SUGP2 – Uncharacterized protein in Bos taurus [E1BE55]

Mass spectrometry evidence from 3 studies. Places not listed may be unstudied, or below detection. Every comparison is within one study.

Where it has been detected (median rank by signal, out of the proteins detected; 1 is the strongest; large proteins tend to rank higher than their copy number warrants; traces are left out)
arcuate nucleus	no. 1400 of 4300 (1 study)
testis	no. 1800 of 4400 (1 study)
anterior pituitary	no. 1900 of 3800 (1 study)